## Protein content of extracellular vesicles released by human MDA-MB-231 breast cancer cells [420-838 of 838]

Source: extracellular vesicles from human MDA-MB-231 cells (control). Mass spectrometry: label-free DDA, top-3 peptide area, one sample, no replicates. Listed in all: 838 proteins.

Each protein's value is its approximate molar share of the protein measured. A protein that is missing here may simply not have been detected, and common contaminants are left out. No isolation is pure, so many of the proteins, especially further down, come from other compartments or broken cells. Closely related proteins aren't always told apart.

420. PPP2CA: 180 ppm, annotated in: cytoplasm and nucleus
421. PSMD11: 180 ppm, annotated in: nucleus and cytoplasm
422. TCP1: 180 ppm, annotated in: cytoplasm and cytosol
423. GPRC5A: 180 ppm, annotated in: cell membrane and cytoplasmic vesicle membrane
424. HSPB1: 180 ppm, annotated in: cytoplasm and nucleus
425. CMBL: 180 ppm, annotated in: cytoplasm and cytosol
426. SEMA4B: 180 ppm, annotated in: membrane
427. FTL: 180 ppm, annotated in: cytoplasmic vesicle and autophagosome
428. RPL18: 180 ppm
429. MFAP4: 180 ppm, annotated in: secreted and extracellular space
430. MITD1: 180 ppm, annotated in: late endosome membrane and midbody
431. RPS16: 180 ppm
432. ECM1: 180 ppm, annotated in: secreted and extracellular space
433. ERP44: 180 ppm, annotated in: endoplasmic reticulum
434. BGN: 170 ppm, annotated in: secreted and extracellular space
435. CTSA: 170 ppm, annotated in: lysosome
436. RPS4X: 170 ppm, annotated in: cytoplasm and nucleus
437. RPL3: 170 ppm, annotated in: nucleus and nucleolus
438. HSPA4: 170 ppm, annotated in: cytoplasm
439. RPS3A: 170 ppm
440. GMPPB: 170 ppm, annotated in: cytoplasm
441. KLKB1: 170 ppm, annotated in: secreted
442. PFAS: 170 ppm, annotated in: cytoplasm
443. COL12A1: 170 ppm
444. FABP5: 170 ppm, annotated in: cytoplasm and nucleus
445. RALA: 170 ppm, annotated in: cell membrane and cleavage furrow
446. PSMA7: 170 ppm, annotated in: cytoplasm and nucleus
447. LYPLA1: 170 ppm
448. MGAT1: 170 ppm, annotated in: Golgi and cytoplasm
449. CORO1B: 170 ppm, annotated in: cytoplasm and cytoskeleton
450. SAR1A: 170 ppm, annotated in: endoplasmic reticulum and Golgi
451. LAMP2: 170 ppm, annotated in: lysosome and endosome membrane
452. TNC: 170 ppm
453. RPL4: 160 ppm, annotated in: cytoplasm
454. CDK1: 160 ppm
455. LYN: 160 ppm, annotated in: cell membrane and nucleus
456. ST13: 160 ppm, annotated in: cytoplasm
457. ADSL: 160 ppm
458. RPL14: 160 ppm
459. PTK7: 160 ppm, annotated in: membrane and cell junction
460. CSTB: 160 ppm, annotated in: cytoplasm and nucleus
461. CLSTN1: 160 ppm, annotated in: postsynaptic cell membrane and endoplasmic reticulum
462. STIP1: 160 ppm, annotated in: cytoplasm and nucleus
463. EPRS1: 160 ppm, annotated in: cytoplasm and cytosol
464. GNA11: 150 ppm, annotated in: cell membrane and cytoplasm
465. EPB41: 150 ppm
466. LAMP1: 150 ppm, annotated in: lysosome and endosome membrane
467. HSPH1: 150 ppm, annotated in: cytoplasm
468. CFH: 150 ppm, annotated in: secreted
469. ARF6: 150 ppm, annotated in: cytoplasm and cytosol
470. AGL: 150 ppm, annotated in: cytoplasm
471. PAICS: 150 ppm
472. PSMD14: 150 ppm
473. IDH1: 150 ppm, annotated in: cytoplasm and cytosol
474. SLC38A2: 150 ppm
475. SNX2: 150 ppm, annotated in: early endosome membrane and cell projection
476. RPS23: 150 ppm, annotated in: cytoplasm and cytosol
477. ALDH16A1: 150 ppm
478. NOTCH2: 150 ppm, annotated in: cell membrane and nucleus
479. SLC7A1: 150 ppm, annotated in: cell membrane
480. LMNA: 150 ppm, annotated in: nucleus and nucleoplasm
481. OTUB1: 150 ppm
482. NDRG1: 150 ppm, annotated in: cytoplasm and cytosol
483. STX12: 150 ppm, annotated in: endosome membrane and Golgi
484. RP2: 150 ppm, annotated in: cell membrane and cell projection
485. TARS1: 150 ppm, annotated in: cytoplasm
486. TPM4: 140 ppm, annotated in: cytoplasm and cytoskeleton
487. ATP6V1A: 140 ppm, annotated in: cytoplasm and cytosol
488. HNRNPU: 140 ppm, annotated in: nucleus and chromosome
489. UROC1: 140 ppm
490. VAMP8: 140 ppm, annotated in: lysosome and early endosome membrane
491. PAH: 140 ppm
492. SEPT8: 140 ppm
493. EGFR: 140 ppm, annotated in: cell membrane and endoplasmic reticulum
494. FBP1: 140 ppm
495. MSRA: 140 ppm
496. CAD: 140 ppm
497. ARL3: 140 ppm, annotated in: Golgi and cytoplasm
498. PSMD13: 140 ppm
499. PRDX6: 140 ppm, annotated in: cytoplasm and lysosome
500. RPS10: 140 ppm, annotated in: cytoplasm and nucleus
501. VPS35: 140 ppm, annotated in: cytoplasm and membrane
502. GBE1: 140 ppm
503. SEPT11: 140 ppm
504. PKLR: 140 ppm
505. FKBP1A: 140 ppm, annotated in: cytoplasm and cytosol
506. DCXR: 140 ppm
507. C1QTNF3: 140 ppm, annotated in: secreted
508. DIPK2B: 140 ppm, annotated in: secreted
509. MAN2A1: 140 ppm, annotated in: Golgi
510. TXNDC17: 140 ppm, annotated in: cytoplasm
511. ACE: 130 ppm
512. PLOD1: 130 ppm, annotated in: rough endoplasmic reticulum membrane
513. AARS1: 130 ppm, annotated in: cytoplasm and nucleus
514. XYLB: 130 ppm
515. RPL21: 130 ppm, annotated in: cytoplasm and cytosol
516. PSMA4: 130 ppm
517. TPP2: 130 ppm, annotated in: cytoplasm and nucleus
518. SELENBP1: 130 ppm, annotated in: nucleus and cytoplasm
519. COLGALT1: 130 ppm, annotated in: endoplasmic reticulum
520. TIE1: 130 ppm, annotated in: cell membrane
521. RPS11: 130 ppm, annotated in: cytoplasm and nucleus
522. DDX1: 130 ppm
523. MAMDC2: 130 ppm
524. RPL27A: 130 ppm
525. RFTN1: 130 ppm
526. VAT1: 130 ppm, annotated in: cytoplasm and mitochondrion
527. RAB21: 130 ppm, annotated in: endoplasmic reticulum and Golgi
528. ANXA3: 130 ppm
529. CAPZB: 130 ppm
530. PSMA6: 130 ppm
531. FUCA1: 130 ppm, annotated in: lysosome
532. OLFML3: 130 ppm, annotated in: secreted
533. ANXA7: 130 ppm
534. EEF1D: 130 ppm
535. ANGPTL6: 120 ppm
536. DDAH2: 120 ppm, annotated in: cytoplasm and mitochondrion
537. ARPC2: 120 ppm, annotated in: cytoplasm and cytoskeleton
538. ACTR1A: 120 ppm, annotated in: cytoplasm and cytoskeleton
539. RACK1: 120 ppm, annotated in: cell membrane and cytoplasm
540. MAPRE1: 120 ppm, annotated in: cytoplasm and cytoskeleton
541. SNX3: 120 ppm, annotated in: early endosome and cytoplasmic vesicle
542. CANX: 120 ppm, annotated in: endoplasmic reticulum and mitochondrion
543. PDIA6: 120 ppm, annotated in: endoplasmic reticulum and cell membrane
544. ARHGDIB: 120 ppm
545. DYNC1LI1: 120 ppm, annotated in: cytoplasm and chromosome
546. AK1: 120 ppm, annotated in: cytoplasm
547. WARS1: 120 ppm, annotated in: cytoplasm
548. CPNE8: 120 ppm
549. GSTO1: 120 ppm
550. RPL18A: 120 ppm
551. NPEPPS: 120 ppm
552. XPO1: 120 ppm
553. PTPRS: 120 ppm
554. RALB: 120 ppm, annotated in: cell membrane and midbody
555. HEXB: 120 ppm, annotated in: lysosome and cytoplasmic vesicle
556. RPS6: 120 ppm, annotated in: cytoplasm and nucleus
557. CSPG4: 120 ppm, annotated in: cell membrane and apical cell membrane
558. TKT: 120 ppm
559. LAMTOR1: 120 ppm
560. ACSS2: 120 ppm, annotated in: cytoplasm and cytosol
561. PPT1: 120 ppm, annotated in: lysosome and secreted
562. PLEKHB2: 120 ppm, annotated in: recycling endosome membrane
563. MYL12A: 120 ppm
564. BZW1: 110 ppm
565. DYNC1I2: 110 ppm, annotated in: cytoplasm and cytoskeleton
566. GPD1L: 110 ppm, annotated in: cytoplasm
567. MMP14: 110 ppm, annotated in: cell membrane and melanosome
568. AP1B1: 110 ppm
569. AP2B1: 110 ppm, annotated in: cell membrane and membrane
570. RUVBL1: 110 ppm, annotated in: nucleus and nucleoplasm
571. PARK7: 110 ppm, annotated in: cell membrane and cytoplasm
572. ANGPTL2: 110 ppm, annotated in: secreted
573. PSMC4: 110 ppm, annotated in: cytoplasm and nucleus
574. PSMB6: 110 ppm, annotated in: cytoplasm and nucleus
575. TMEM59: 110 ppm
576. HNRNPA1: 110 ppm
577. COL18A1: 110 ppm, annotated in: secreted and extracellular space
578. RPL6: 110 ppm, annotated in: cytoplasm and cytosol
579. DARS1: 110 ppm, annotated in: cytoplasm and cytosol
580. PPA1: 110 ppm, annotated in: cytoplasm
581. VPS4B: 110 ppm, annotated in: late endosome membrane
582. VPS4A: 110 ppm, annotated in: late endosome membrane and midbody
583. TOP1: 110 ppm, annotated in: nucleus and nucleolus
584. AXL: 110 ppm
585. ADAMTSL2: 110 ppm, annotated in: secreted
586. HNRNPA2B1: 110 ppm, annotated in: nucleus and nucleoplasm
587. YES1: 110 ppm, annotated in: cell membrane and cytoplasm
588. VCP: 110 ppm, annotated in: cytoplasm and cytosol
589. DNM2: 100 ppm, annotated in: cytoplasm and cytoskeleton
590. OIT3: 100 ppm, annotated in: nucleus
591. PSMA2: 100 ppm, annotated in: cytoplasm and nucleus
592. PRKAR2A: 100 ppm, annotated in: cytoplasm and cell membrane
593. BROX: 100 ppm, annotated in: nucleus
594. RNF149: 100 ppm
595. HNRNPH1: 100 ppm
596. QDPR: 100 ppm
597. MARCKSL1: 100 ppm, annotated in: cytoplasm and cytoskeleton
598. LAMA2: 100 ppm, annotated in: secreted and extracellular space
599. ALDH7A1: 100 ppm, annotated in: cytoplasm and cytosol
600. ITGA2: 100 ppm, annotated in: membrane
601. CHMP5: 100 ppm, annotated in: cytoplasm and cytosol
602. GLO1: 100 ppm
603. USP5: 100 ppm, annotated in: cytoplasm and stress granule
604. PSMA3: 100 ppm, annotated in: cytoplasm and nucleus
605. G3V3Y1 – 15-oxoprostaglandin 13-reductase: 99 ppm
606. LAMA5: 99 ppm, annotated in: secreted and extracellular space
607. CPNE1: 98 ppm
608. PCMT1: 98 ppm, annotated in: cytoplasm and cytosol
609. ACSL4: 97 ppm, annotated in: mitochondrion and peroxisome
610. STMN1: 97 ppm, annotated in: cytoplasm and cytoskeleton
611. TCEB2: 97 ppm
612. TNPO1: 95 ppm
613. VPS37B: 95 ppm
614. RPL10A: 95 ppm, annotated in: cytoplasm
615. HGD: 95 ppm
616. PSMD7: 95 ppm
617. RPS14: 95 ppm, annotated in: cytoplasm and nucleus
618. RPL12: 95 ppm, annotated in: cytoplasm
619. RRAS2: 94 ppm
620. SARS1: 94 ppm, annotated in: cytoplasm and nucleus
621. GRHPR: 93 ppm
622. CAPN5: 93 ppm
623. GCLC: 93 ppm
624. GNE: 93 ppm, annotated in: cytoplasm and cytosol
625. CD47: 93 ppm, annotated in: cell membrane
626. NRP2: 92 ppm, annotated in: membrane and secreted
627. ACP1: 92 ppm, annotated in: cytoplasm
628. PLXNB2: 92 ppm, annotated in: cell membrane
629. RPLP0: 92 ppm
630. LDLR: 92 ppm, annotated in: cell membrane and membrane
631. PDCD6: 92 ppm, annotated in: endoplasmic reticulum and cytoplasmic vesicle
632. DNAJA2: 92 ppm, annotated in: membrane
633. RPL15: 91 ppm, annotated in: cytoplasm
634. PARP4: 91 ppm, annotated in: cytoplasm and nucleus
635. GALK2: 90 ppm
636. CTSC: 90 ppm, annotated in: lysosome
637. FH: 90 ppm, annotated in: mitochondrion and cytoplasm
638. HNRNPD: 90 ppm
639. ADAMTS15: 90 ppm, annotated in: secreted and extracellular space
640. CSRP1: 89 ppm, annotated in: nucleus
641. RPL9: 89 ppm
642. TALDO1: 88 ppm, annotated in: nucleus and cytoplasm
643. PSMD3: 88 ppm
644. ATG3: 87 ppm, annotated in: cytoplasm
645. CYFIP1: 87 ppm, annotated in: cytoplasm and perinuclear region
646. ARPC3: 86 ppm, annotated in: cytoplasm and cytoskeleton
647. GPD1: 86 ppm, annotated in: cytoplasm
648. GPC1: 85 ppm, annotated in: cell membrane and endosome
649. MEGF10: 84 ppm, annotated in: cell membrane and cell projection
650. LGALSL: 84 ppm
651. IGSF8: 84 ppm, annotated in: cell membrane
652. SCFD1: 83 ppm, annotated in: cytoplasm and endoplasmic reticulum
653. PRMT1: 83 ppm, annotated in: nucleus and nucleoplasm
654. ITGAV: 83 ppm, annotated in: cell membrane and cell junction
655. RPS18: 83 ppm, annotated in: cytoplasm
656. NAPA: 83 ppm, annotated in: cell membrane
657. PDLIM1: 83 ppm, annotated in: cytoplasm and cytoskeleton
658. PCDHGC3: 82 ppm
659. DDX39B: 82 ppm
660. BLMH: 82 ppm, annotated in: cytoplasm and cytoplasmic granule
661. UBR4: 82 ppm, annotated in: cytoplasm and cytoskeleton
662. PGM3: 81 ppm
663. OSTF1: 81 ppm, annotated in: cytoplasm
664. TSG101: 80 ppm
665. KIF5B: 80 ppm, annotated in: cytoplasm and cytoskeleton
666. PLCG2: 80 ppm
667. AP2A2: 80 ppm, annotated in: cell membrane and membrane
668. IGLL5: 80 ppm, annotated in: secreted
669. GARS1: 79 ppm, annotated in: cytoplasm and cell projection
670. RPL5: 79 ppm, annotated in: cytoplasm and nucleus
671. RANBP1: 78 ppm
672. PARVA: 78 ppm, annotated in: cell junction and focal adhesion
673. COPG1: 78 ppm, annotated in: cytoplasm and Golgi
674. RPS5: 77 ppm
675. CEP55: 77 ppm, annotated in: cytoplasm and cytoskeleton
676. RPS25: 77 ppm, annotated in: cytoplasm
677. SNX5: 76 ppm, annotated in: endosome and early endosome
678. RNPEP: 75 ppm, annotated in: secreted
679. RPL26: 75 ppm, annotated in: cytoplasm
680. IPO5: 75 ppm, annotated in: cytoplasm and nucleus
681. DKK1: 75 ppm, annotated in: secreted
682. HYOU1: 74 ppm
683. COPB2: 74 ppm, annotated in: cytoplasm and cytosol
684. DIAPH1: 74 ppm
685. CACNA2D1: 73 ppm, annotated in: membrane and cell membrane
686. SEC31A: 73 ppm, annotated in: cytoplasm and cytoplasmic vesicle
687. HNRNPC: 73 ppm
688. USO1: 73 ppm, annotated in: cytoplasm and cytosol
689. RPS24: 73 ppm
690. AKR1D1: 73 ppm, annotated in: cytoplasm
691. RPL17: 73 ppm
692. NAP1L4: 72 ppm
693. UAP1: 72 ppm, annotated in: cytoplasm and cytosol
694. SH3GLB1: 72 ppm, annotated in: cytoplasm and Golgi
695. CDCP1: 72 ppm, annotated in: cell membrane and secreted
696. FERMT2: 72 ppm, annotated in: cytoplasm and cell cortex
697. CAND1: 72 ppm, annotated in: cytoplasm and nucleus
698. DDX3X: 71 ppm
699. HMCN2: 71 ppm, annotated in: secreted and extracellular space
700. DNM1L: 71 ppm, annotated in: cytoplasm and cytosol
701. MVB12A: 71 ppm
702. LARS1: 71 ppm, annotated in: cytoplasm
703. DDX17: 70 ppm, annotated in: nucleus and nucleolus
704. SLC9A3R1: 70 ppm
705. TFG: 69 ppm
706. S100A13: 69 ppm, annotated in: cytoplasm and secreted
707. RPS6KA3: 69 ppm, annotated in: nucleus and cytoplasm
708. IMPDH2: 69 ppm
709. FARP1: 69 ppm, annotated in: cell membrane and synapse
710. PNP: 69 ppm, annotated in: cytoplasm
711. PAFAH1B1: 68 ppm, annotated in: cytoplasm and cytoskeleton
712. TKFC: 68 ppm
713. CAPN2: 68 ppm, annotated in: cytoplasm and cell membrane
714. PDE5A: 67 ppm
715. ITGB5: 67 ppm, annotated in: cell membrane
716. ANKFY1: 67 ppm, annotated in: cytoplasm and endosome membrane
717. CEMIP: 67 ppm, annotated in: nucleus and cytoplasm
718. CAPNS1: 66 ppm
719. SNX12: 66 ppm
720. STAT1: 66 ppm, annotated in: cytoplasm and nucleus
721. HNRNPK: 64 ppm, annotated in: cytoplasm and nucleus
722. PTPN11: 64 ppm, annotated in: cytoplasm and nucleus
723. CPNE3: 64 ppm, annotated in: nucleus and cytoplasm
724. ME1: 63 ppm, annotated in: cytoplasm
725. AOX1: 63 ppm, annotated in: cytoplasm
726. ARPC1B: 63 ppm, annotated in: cytoplasm and cytoskeleton
727. ISG15: 62 ppm
728. PRPS1: 62 ppm
729. AGRN: 61 ppm
730. WBP2: 61 ppm
731. SEMA7A: 61 ppm, annotated in: cell membrane
732. PLAU: 61 ppm
733. SNX6: 61 ppm, annotated in: early endosome and early endosome membrane
734. PPP2R2A: 61 ppm
735. STX7: 61 ppm, annotated in: early endosome membrane
736. FHL1: 61 ppm
737. GSTT1: 60 ppm
738. PREP: 60 ppm, annotated in: cytoplasm
739. ANXA4: 60 ppm, annotated in: zymogen granule membrane
740. PLXDC2: 59 ppm, annotated in: membrane
741. UBA6: 59 ppm
742. QPCT: 59 ppm
743. PSMD6: 57 ppm
744. DLG1: 56 ppm
745. P4HB: 56 ppm, annotated in: endoplasmic reticulum and melanosome
746. CASP6: 55 ppm
747. SEC23A: 55 ppm
748. RUVBL2: 55 ppm, annotated in: nucleus and nucleoplasm
749. HAL: 53 ppm
750. STK10: 53 ppm, annotated in: cell membrane
751. CLDND1: 53 ppm
752. PSMB3: 52 ppm
753. DYSF: 52 ppm, annotated in: cell membrane and sarcolemma
754. NIBAN1: 52 ppm, annotated in: cytoplasm and membrane
755. ARL8B: 52 ppm, annotated in: late endosome membrane and lysosome
756. PTBP1: 51 ppm
757. SMPD1: 51 ppm, annotated in: lysosome and lipid droplet
758. FMNL1: 51 ppm, annotated in: cytoplasm and cell membrane
759. EHD4: 50 ppm
760. DSG2: 50 ppm, annotated in: cell membrane and cell junction
761. SEPTIN9: 49 ppm, annotated in: cytoplasm and cytoskeleton
762. DKFZp566H1924: 49 ppm
763. PLXNA1: 49 ppm, annotated in: cell membrane
764. PLEC: 48 ppm, annotated in: cytoplasm and cytoskeleton
765. EIF4E: 47 ppm, annotated in: cytoplasm and p-body
766. PSMD1: 46 ppm
767. ESD: 46 ppm, annotated in: cytoplasm and cytoplasmic vesicle
768. ADH1C: 45 ppm, annotated in: cytoplasm
769. COPB1: 45 ppm, annotated in: cytoplasm and Golgi
770. IQGAP2: 44 ppm
771. PSMD10: 44 ppm
772. APLP2: 43 ppm, annotated in: cell membrane and nucleus
773. ABCE1: 43 ppm, annotated in: cytoplasm and mitochondrion
774. PMM2: 42 ppm, annotated in: cytoplasm
775. CHMP1A: 42 ppm
776. SLC1A5: 42 ppm, annotated in: cell membrane and melanosome
777. YOD1: 42 ppm, annotated in: cytoplasm
778. GSS: 42 ppm
779. GMPS: 42 ppm, annotated in: cytoplasm and cytosol
780. FKBP9: 42 ppm, annotated in: endoplasmic reticulum
781. RPL7: 42 ppm
782. HMCN1: 41 ppm, annotated in: secreted and extracellular space
783. RBBP7: 41 ppm
784. PAFAH1B2: 40 ppm, annotated in: cytoplasm
785. COL6A6: 39 ppm, annotated in: secreted and extracellular space
786. AP1G1: 39 ppm, annotated in: Golgi and cytoplasmic vesicle
787. COPA: 39 ppm, annotated in: cytoplasm and Golgi
788. DPYSL3: 38 ppm, annotated in: cytoplasm and cell projection
789. RNH1: 38 ppm, annotated in: cytoplasm and nucleus
790. PLS3: 37 ppm
791. MTAP: 37 ppm, annotated in: cytoplasm and nucleus
792. PEA15: 37 ppm, annotated in: cytoplasm
793. ASNS: 36 ppm
794. GCN1: 36 ppm, annotated in: cytoplasm
795. ECE1: 35 ppm
796. JUP: 35 ppm, annotated in: cell junction and adherens junction
797. IFNGR1: 34 ppm, annotated in: cell membrane
798. PKHD1L1: 34 ppm, annotated in: membrane and cell projection
799. PACSIN2: 34 ppm
800. GSPT1: 33 ppm
801. UMPS: 33 ppm
802. DPYD: 33 ppm, annotated in: cytoplasm
803. MDH2: 32 ppm, annotated in: mitochondrion
804. TINAGL1: 32 ppm, annotated in: secreted
805. CSE1L: 32 ppm, annotated in: cytoplasm and nucleus
806. HEG1: 32 ppm, annotated in: cell membrane and cell junction
807. USP9X: 32 ppm, annotated in: cytoplasm and cytosol
808. SCAMP3: 32 ppm, annotated in: membrane
809. GSTA4: 32 ppm, annotated in: cytoplasm
810. FSTL1: 32 ppm, annotated in: secreted
811. PSMA1: 32 ppm, annotated in: cytoplasm and nucleus
812. PHPT1: 31 ppm, annotated in: cytoplasm
813. LAP3: 31 ppm, annotated in: cytoplasm
814. ASNA1: 31 ppm
815. CHMP2A: 29 ppm
816. GALNT2: 29 ppm, annotated in: Golgi and secreted
817. TTYH3: 28 ppm
818. H1-0: 28 ppm, annotated in: nucleus and chromosome
819. CYRIB: 28 ppm, annotated in: membrane and mitochondrion
820. GMPR: 27 ppm
821. DDAH1: 25 ppm
822. PSMB7: 25 ppm, annotated in: cytoplasm and nucleus
823. MAN2B1: 25 ppm, annotated in: lysosome
824. TAGLN: 24 ppm
825. NCKAP1: 23 ppm, annotated in: cell membrane and cell projection
826. NPM1: 22 ppm, annotated in: nucleus and nucleolus
827. EIF2S2: 22 ppm, annotated in: cytoplasm and cytosol
828. AHSA1: 22 ppm
829. HSPA4L: 21 ppm
830. IPO9: 20 ppm, annotated in: cytoplasm and nucleus
831. FEN1: 20 ppm
832. PPIB: 20 ppm, annotated in: virion and endoplasmic reticulum
833. PKP2: 20 ppm
834. RPL28: 18 ppm, annotated in: cytoplasm
835. S100A16: 18 ppm, annotated in: nucleus and nucleolus
836. PA2G4: 10 ppm, annotated in: cytoplasm and nucleus
837. CRIM1: 5.6 ppm, annotated in: secreted and cell membrane
838. CHAD: 5 ppm, annotated in: secreted and extracellular space